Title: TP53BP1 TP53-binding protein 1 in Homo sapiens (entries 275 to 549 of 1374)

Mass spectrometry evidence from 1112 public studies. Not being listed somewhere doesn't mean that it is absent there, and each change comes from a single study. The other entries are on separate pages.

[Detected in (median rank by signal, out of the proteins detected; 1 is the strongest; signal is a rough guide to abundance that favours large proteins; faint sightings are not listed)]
iPSC-derived endothelial cells  no. 1500 of 6700 (1 study)
enteroids  no. 1500 of 6300 (1 study)
Calu-3 cells (Homo sapiens with Severe acute respiratory syndrome coronavirus 2)  no. 1600 of 7400 (3 studies, 1400 to 3000)
entorhinal cortex  no. 1300 of 4800 (1 study)
KMS-34 cells  no. 1300 of 4700 (1 study)
heart  no. 1000 of 2800 (1 study)
pancreatic tumor  no. 1700 of 8200 (2 studies, 1600 to 1900)
prostate  no. 1300 of 4700 (2 studies, 880 to 1700)
LUHMES cells  no. 1300 of 4700 (2 studies, 680 to 2000)
lymphoma cell lines  no. 1800 of 9100 (1 study)
pleura  no. 1400 of 5500 (1 study)
HCA2 fibroblasts  no. 860 of 2000 (1 study)
OPM-2 cells  no. 1800 of 8100 (1 study)
colon organoids  no. 1400 of 5400 (2 studies, 930 to 2000)
UT-7 cells  no. 1500 of 5900 (1 study)
NCM460 cells  no. 730 of 1300 (1 study)
CD4+ T cells  no. 1700 of 7700 (3 studies, 1600 to 2700)
MIA PaCa-2 cells  no. 1600 of 6100 (9 studies, middle half 680 to 1800)
U937 cells  no. 1500 of 5800 (5 studies, 1100 to 2200)
SCaBER cells  no. 1500 of 5400 (1 study)
SET-2 cells  no. 1500 of 5900 (1 study)
OCI-AML3 cells  no. 1400 of 5200 (2 studies, 1200 to 1700)
MDA-MB-435 cells  no. 910 of 2000 (1 study)
OVCAR-3 cells  no. 1700 of 7300 (3 studies, 890 to 1800)
KM12L4a cells  no. 1500 of 5600 (1 study)
endothelial cells  no. 1300 of 4300 (1 study)
A549 cells (Homo sapiens with Human adenovirus C serotype 5)  no. 1500 of 5600 (1 study)
A549 cells (Homo sapiens with Influenza B virus)  no. 1500 of 5300 (1 study)
ReN-derived astrocytes  no. 980 of 2300 (1 study)
SaOS-2 cells  no. 1500 of 5400 (2 studies, 670 to 2300)
trophectoderm stem cells  no. 1100 of 3000 (1 study)
A549 cells (Homo sapiens with Influenza A virus)  no. 1700 of 7100 (4 studies, 810 to 2300)
glioblastoma cells  no. 1700 of 6800 (4 studies, 580 to 5200)
glioma stem cells  no. 1700 of 7000 (3 studies, 1300 to 3600)
nasal epithelium ALI culture (Homo sapiens with Severe acute respiratory syndrome coronavirus 2)  no. 1300 of 4300 (1 study)
PEER cells  no. 1200 of 3400 (1 study)
thymus  no. 1100 of 3100 (1 study)
HPNE cells  no. 1400 of 4900 (1 study)
U251 cells  no. 1500 of 5400 (3 studies, 440 to 2100)
teratoma  no. 1200 of 3400 (1 study)
bronchial epithelial cells  no. 1300 of 3700 (3 studies, 1200 to 2200)
HEK293T cells (Homo sapiens with Human immunodeficiency virus 2)  no. 620 of 890 (1 study)
NCI-H2030 cells  no. 1600 of 5600 (2 studies, 1200 to 1900)
BeWo b30 cells  no. 1300 of 4000 (1 study)
MDA-MB-468 cells  no. 1600 of 5600 (5 studies, 1200 to 2200)
colorectal cancer organoids  no. 1700 of 6300 (2 studies, 340 to 3000)
CD34+ bone marrow cells  no. 1300 of 4100 (1 study)
MD55A3 cells  no. 1900 of 7700 (1 study)
T47D cells  no. 1500 of 5200 (6 studies, 600 to 1700)
iPSC-derived cardiomyocytes  no. 1400 of 4600 (8 studies, middle half 920 to 1600)
HFE cells  no. 870 of 1700 (1 study)
LOUCY cells  no. 1300 of 3600 (1 study)
lung  no. 1800 of 6700 (4 studies, 1200 to 2300)
Huh7 cells  no. 1800 of 7300 (10 studies, middle half 1400 to 2100)
AsPC-1 cells  no. 1800 of 6700 (1 study)
A549 cells  no. 1700 of 6300 (25 studies, middle half 1100 to 2300)
UM-UC-3 cells  no. 1400 of 4100 (2 studies, 610 to 2200)
SK-BR-3 cells  no. 1600 of 5700 (2 studies, 1300 to 2000)
bone marrow mesenchymal stromal cells  no. 1500 of 4800 (2 studies, 1400 to 1600)
UPMD2 cells  no. 1200 of 3200 (1 study)
Flp-In 293 cells  no. 1900 of 7700 (1 study)
SW620 cells  no. 1800 of 6500 (5 studies, 1600 to 3300)
dermal fibroblasts  no. 1700 of 5800 (7 studies, 420 to 3000)
dermal lymphatic endothelial cells  no. 1500 of 4600 (1 study)
A549-ACE2 cells  no. 1700 of 5700 (3 studies, 710 to 3100)
A549-ACE2 cells (Homo sapiens with Severe acute respiratory syndrome coronavirus 2)  no. 1700 of 5700 (3 studies, 680 to 3100)
Mast97 cells  no. 2100 of 8700 (1 study)
MAST109 cells  no. 2100 of 8700 (1 study)
iPS cells  no. 1400 of 3800 (4 studies, 1000 to 2300)
RPTEC/TERT1 cells  no. 1300 of 3300 (2 studies, 1200 to 1300)
T2 cells  no. 1500 of 4700 (1 study)
HEL92.1.7 cells  no. 1700 of 5800 (1 study)
HPAF-II cells  no. 1600 of 4900 (1 study)
proximal tubular epithelial cells  no. 1800 of 6400 (1 study)
22Rv1 cells  no. 1600 of 5200 (7 studies, 830 to 4100)
bone marrow mesenchymal stem cells  no. 1700 of 5500 (2 studies, 840 to 2500)
THP-1 macrophages (Homo sapiens with Vaccinia virus)  no. 1900 of 7200 (1 study)
mobilized peripheral blood CD34+ cells  no. 2100 of 8300 (1 study)
KG-1 cells  no. 1800 of 6000 (1 study)
JHOC-5 cells  no. 1900 of 6900 (2 studies, 1300 to 2500)
Merkel cell carcinoma xenograft tumor (Homo sapiens with Mus musculus)  no. 2400 of 11000 (1 study)
GP2d cells  no. 1800 of 6200 (1 study)
RS4;11 cells  no. 1700 of 5800 (1 study)
Caco-2 cells  no. 1600 of 5200 (5 studies, 1200 to 2700)
RT-112 cells  no. 1200 of 2600 (1 study)
stem cell-derived islets  no. 1600 of 4700 (1 study)
SeAx cells  no. 1400 of 3500 (1 study)
WaGa cells (Homo sapiens with Merkel cell polyomavirus)  no. 1500 of 4200 (1 study)
skeletal muscle myotubes  no. 1400 of 3400 (2 studies, 510 to 2200)
SGBS preadipocytes  no. 1200 of 2600 (1 study)
cholangiocytes  no. 2000 of 7500 (1 study)
MNT-1 cells  no. 1800 of 5800 (2 studies, 1200 to 2300)
UMRC-2 cells  no. 1100 of 2400 (1 study)
CA1 region of hippocampus  no. 1700 of 5300 (1 study)
KG-1a cells  no. 1800 of 6000 (1 study)
iPSC-derived midbrain dopaminergic neurons  no. 1900 of 6800 (2 studies, 1400 to 2500)
colon cancer cells  no. 1800 of 6100 (1 study)
kidney tubulointerstitium  no. 2000 of 6800 (1 study)
H441 cells  no. 2100 of 7600 (3 studies, 710 to 2300)
ML-2 cells  no. 1800 of 5800 (1 study)
ovarian carcinoma  no. 1600 of 4400 (1 study)
Capan-2 cells  no. 1700 of 4900 (1 study)
transplanted colon organoids  no. 1600 of 4700 (1 study)
MKL-1 cells (Homo sapiens with Merkel cell polyomavirus)  no. 1500 of 3900 (1 study)
peripheral blood mononuclear cells  no. 1900 of 6100 (4 studies, 1000 to 3900)
ME-1 cells  no. 1800 of 5800 (1 study)
articular chondrocytes  no. 2000 of 7200 (1 study)
Flp-In T-REx 293 cells  no. 2200 of 8300 (1 study)
placenta barrier model  no. 2000 of 7000 (1 study)
motor cortex  no. 1300 of 3000 (1 study)
SW480 and SW620 cells  no. 1400 of 3700 (1 study)
OE33 cells  no. 1600 of 4600 (2 studies, 1600 to 1700)
HT-1080 cells  no. 1900 of 6200 (4 studies, 780 to 2700)
H1299 cells  no. 2100 of 7300 (3 studies, 1400 to 3800)
OKF6/TERT1 cells  no. 1600 of 4100 (1 study)
pancreatic cancer cells  no. 1900 of 6300 (3 studies, 560 to 2200)
SD-1 cells  no. 1800 of 5700 (1 study)
pheochromocytoma cells  no. 1500 of 3600 (1 study)
HEK293T cells  no. 1800 of 5600 (39 studies, middle half 1100 to 2300)
C1R cells  no. 1200 of 2200 (1 study)
HFF-1 cells  no. 1800 of 5400 (3 studies, 1200 to 2100)
PLB-985 cells  no. 1900 of 5900 (1 study)
bone marrow plasma cells  no. 1600 of 4400 (2 studies, 1600 to 1700)
U1 cells (Homo sapiens with Human immunodeficiency virus 1)  no. 2000 of 6400 (1 study)
PeTa cells  no. 1500 of 3700 (1 study)
Tig120 fibroblasts  no. 1500 of 3500 (1 study)
SK-N-BE(2) cells  no. 2000 of 6600 (2 studies, 950 to 3100)
CFPAC-1 cells  no. 1200 of 2300 (1 study)
cerebellum  no. 1500 of 3800 (3 studies, 1200 to 2300)
memory T cells  no. 1900 of 5500 (1 study)
LNCaP AI cells  no. 2000 of 6700 (1 study)
Jurkat cells  no. 2000 of 6200 (17 studies, middle half 1800 to 2600)
HBEC3-KT cells  no. 1700 of 4600 (1 study)
differentiated SH-SY5Y cells  no. 910 of 1300 (1 study)
myospheres  no. 1200 of 2500 (1 study)
A431 cells  no. 2300 of 8000 (2 studies, 1600 to 2900)
lung tumor  no. 1900 of 5700 (4 studies, 1400 to 2900)
DAOY cells  no. 2000 of 5900 (2 studies, 880 to 3000)
Calu-3 cells  no. 2200 of 7400 (2 studies, 1300 to 3100)
prostate cancer organoids  no. 2100 of 7100 (1 study)
UPMM2 cells  no. 1400 of 3000 (1 study)
EA.hy926 cells  no. 2300 of 7900 (2 studies, 1800 to 2700)
Ramos cells  no. 1900 of 5500 (4 studies, 1400 to 4300)
MCF-7 cells  no. 2000 of 5900 (23 studies, middle half 1100 to 2600)
293T cells  no. 1900 of 5400 (2 studies, 1600 to 2200)
SW480 cells  no. 2100 of 6900 (7 studies, 440 to 4200)
podocytes  no. 1400 of 2900 (1 study)
BT-474 cells  no. 2000 of 5800 (4 studies, 1100 to 2600)
pancreatic stellate cells  no. 1700 of 4200 (1 study)
prefrontal cortex  no. 2400 of 8500 (1 study)
A375 cells  no. 2000 of 5900 (12 studies, middle half 1600 to 2200)
cartilage chondrocytes  no. 1400 of 3100 (1 study)
WM239A cells  no. 2200 of 7200 (1 study)
PC-3 and PC-3M cells  no. 1300 of 2600 (1 study)
pluripotent stem cells  no. 2000 of 5600 (1 study)
CCRF-CEM cells  no. 1600 of 3600 (1 study)
leukemic stem/progenitor cells  no. 2300 of 7800 (1 study)
iPSC-derived cardiomyocyte differentiation culture  no. 1700 of 4400 (1 study)
breast tumor  no. 1700 of 4100 (7 studies, 920 to 2200)
SNU-387 cells  no. 2100 of 6300 (2 studies, 1200 to 2900)
KCNR cells  no. 2500 of 8700 (1 study)
lung microvascular endothelial cells  no. 1800 of 4600 (1 study)
HUVEC-CS cells  no. 2000 of 5900 (1 study)
MM6 cells  no. 2000 of 5900 (1 study)
HSB-2 cells  no. 1500 of 3300 (1 study)
bladder cancer cell lines  no. 1900 of 4900 (1 study)
SIG-M5 cells  no. 2000 of 5800 (1 study)
KM12 cells  no. 2000 of 5500 (2 studies, 1300 to 2600)
A431/CCKBR cells  no. 1600 of 3500 (1 study)
HFFF2 cells (Homo sapiens with Human betaherpesvirus 5)  no. 2200 of 6800 (1 study)
HEK293 cells  no. 2100 of 6100 (41 studies, middle half 1500 to 2800)
glioblastoma tumor  no. 1500 of 3100 (1 study)
coronary artery smooth muscle cells  no. 1600 of 3600 (2 studies, 1500 to 1700)
LP-1 cells  no. 2400 of 8100 (1 study)
MDA-MB-231-LM2 cells  no. 2000 of 5600 (1 study)
OCI-AML2 cells  no. 2000 of 5200 (2 studies, 1700 to 2200)
EOL-1 cells  no. 2100 of 5900 (1 study)
cytotrophoblast progenitor cells  no. 1500 of 2900 (1 study)
Burkitt lymphoma tumor  no. 1900 of 4900 (1 study)
MOLT-16 cells  no. 1600 of 3400 (1 study)
K562 cells  no. 2100 of 6000 (22 studies, middle half 1500 to 2700)
HSC-6 cells  no. 1600 of 3200 (1 study)
iPSC-derived macrophages  no. 2600 of 9100 (1 study)
Mono-Mac-6 cells  no. 2100 of 6000 (1 study)
Huh1 cells  no. 2100 of 5900 (2 studies, 850 to 3400)
metastatic pancreatic ductal adenocarcinoma tumor  no. 2300 of 7000 (1 study)
AC16 cells  no. 2200 of 6500 (2 studies, 2100 to 2300)
skin-derived mast cells  no. 1800 of 4100 (1 study)
EBC-1 cells  no. 2000 of 5000 (2 studies, 1300 to 2600)
T-REx-293 cells  no. 2300 of 7100 (2 studies, 2000 to 2700)
ACHN cells  no. 1600 of 3400 (1 study)
KGN cells  no. 1800 of 4100 (3 studies, 1000 to 2100)
MEG-01 cells  no. 2400 of 7300 (2 studies)
LS174T cells  no. 1900 of 4700 (2 studies, 1600 to 2300)
tonsil  no. 2000 of 5000 (1 study)
meibomian gland carcinoma cells  no. 1700 of 3800 (1 study)
CuFi-5 cells  no. 1700 of 3700 (1 study)
neuroepithelial stem cells  no. 1600 of 3200 (1 study)
skin fibroblasts  no. 1900 of 4400 (7 studies, 270 to 3100)
melanoma  no. 2400 of 7300 (3 studies, 1400 to 3000)
Huh7 cells (Homo sapiens with Severe acute respiratory syndrome coronavirus 2)  no. 2200 of 5900 (2 studies, 1600 to 2700)
LX-2 cells  no. 2400 of 7300 (2 studies, 2100 to 2700)
bronchial epithelial cells (Homo sapiens with Severe acute respiratory syndrome-related coronavirus)  no. 2100 of 5400 (1 study)
MDA-MB-231 cells  no. 2000 of 4900 (29 studies, middle half 1300 to 2300)
kidney cortex  no. 2200 of 6200 (1 study)
myoblasts  no. 1700 of 3400 (1 study)
N/TERT keratinocytes  no. 2000 of 4700 (1 study)
AMO-1 cells  no. 2100 of 5300 (1 study)
cardiac microtissue  no. 1600 of 3300 (1 study)
DLD-1 cells  no. 1900 of 4200 (8 studies, middle half 1700 to 2100)
NB4 cells  no. 2000 of 4900 (2 studies, 1500 to 2600)
DU145 cells  no. 2300 of 6200 (2 studies, 1800 to 2800)
MCF10A cells  no. 2300 of 6300 (7 studies, 1500 to 2900)
LPS141 cells  no. 2400 of 6600 (1 study)
RPMI-8226 cells  no. 2300 of 6200 (2 studies, 2100 to 2500)
THP-1 cells  no. 2100 of 5100 (15 studies, middle half 1400 to 2300)
monocyte-derived mature dendritic cells (Homo sapiens with Human alphaherpesvirus 1)  no. 1800 of 3900 (1 study)
HCT-15 cells  no. 2200 of 5900 (2 studies, 1500 to 3000)
metastatic tumor  no. 1300 of 2100 (1 study)
MM.1S cells  no. 2400 of 6800 (5 studies, 1300 to 3900)
PL-21 cells  no. 2200 of 5700 (1 study)
MFM223 and MDA-MB-231 cells  no. 2400 of 6900 (1 study)
LNCaP cells  no. 2300 of 6100 (6 studies, 1100 to 4300)
AGS cells  no. 2100 of 5300 (3 studies, 2000 to 2800)
diffuse intrinsic pontine glioma cells  no. 1700 of 3300 (1 study)
bronchial epithelial cells (Homo sapiens with Severe acute respiratory syndrome coronavirus 2)  no. 2200 of 5400 (1 study)
adipose tissue mast cells  no. 1600 of 3000 (1 study)
umbilical vein endothelial cells  no. 2200 of 5600 (4 studies, 1400 to 2700)
SK-N-BE(2)-C cells  no. 2000 of 4700 (1 study)
NCI-H1975 cells  no. 2200 of 5500 (2 studies, 1200 to 3200)
myoblasts (Homo sapiens with Zika virus)  no. 1700 of 3300 (1 study)
Expi293F cells  no. 1700 of 3400 (1 study)
brain  no. 2100 of 5100 (3 studies, 1700 to 2700)
hippocampus  no. 2100 of 4800 (3 studies, 1700 to 2600)
HK-2 cells  no. 2000 of 4600 (2 studies, 1400 to 2700)
skeletal muscle fibers  no. 1500 of 2400 (1 study)
OV231 cells  no. 2600 of 7200 (1 study)
chronic lymphocytic leukemia cells  no. 1900 of 4000 (2 studies, 1800 to 2100)
NCI-H23 cells  no. 2400 of 6100 (2 studies, 2100 to 2600)
OECM-1 cells  no. 2500 of 6700 (1 study)
HEK293T cells (Homo sapiens with Severe acute respiratory syndrome coronavirus 2)  no. 2200 of 5200 (1 study)
LN-229 cells  no. 1600 of 2900 (1 study)
92-1 cells  no. 1700 of 2900 (1 study)
H1792 cells  no. 1700 of 2900 (1 study)
colon mucosa  no. 2100 of 4600 (2 studies, 1900 to 2300)
breast  no. 2500 of 6600 (2 studies, 1200 to 3800)
OV81.2 cells  no. 2600 of 7200 (1 study)
SEM cells  no. 2800 of 8100 (1 study)
OMM2.5 cells  no. 1800 of 3400 (1 study)
HepG2 cells  no. 2400 of 6200 (19 studies, middle half 1700 to 2800)
QBI-293 cells  no. 2600 of 7000 (1 study)
naive T cells  no. 2300 of 5400 (1 study)
aortic smooth muscle cells  no. 2300 of 5300 (1 study)
coronary artery endothelial cells  no. 2200 of 4800 (2 studies, 1700 to 2600)
myotubes  no. 1900 of 3700 (2 studies, 810 to 3000)
OCI-AML5 cells  no. 2400 of 5900 (1 study)
KARPAS-45 cells  no. 1800 of 3400 (1 study)
lung adenocarcinoma cells  no. 2700 of 7100 (2 studies, 520 to 4800)
MelJuSo cells  no. 2200 of 5000 (2 studies, 1900 to 2600)
intestinal epithelial cell monolayers  no. 2300 of 5500 (1 study)
KM12SM cells  no. 2600 of 6700 (1 study)
P12-ICHIKAWA cells  no. 1800 of 3300 (1 study)
THP-1 macrophages  no. 2400 of 5500 (6 studies, 1900 to 3900)
ECRF24 cells  no. 1800 of 3300 (1 study)
WPMY-1 cells  no. 1800 of 3100 (1 study)
UPMM3 cells  no. 1800 of 3200 (1 study)
HMy2.C1R cells  no. 2800 of 7700 (1 study)
patient-derived tumoroids  no. 2600 of 6600 (1 study)
BxPC-3 cells  no. 1900 of 3400 (2 studies)
PANC-1 and stellate cell co-culture  no. 1500 of 2200 (1 study)
SUP-T1 cells  no. 1800 of 3100 (1 study)
colorectal adenoma  no. 2300 of 5200 (2 studies, 1900 to 2800)
olfactory neuroepithelial cells  no. 1700 of 2900 (1 study)
ACH-3P cells  no. 1600 of 2600 (1 study)
low-grade serous ovarian carcinoma cell lines  no. 2400 of 5500 (1 study)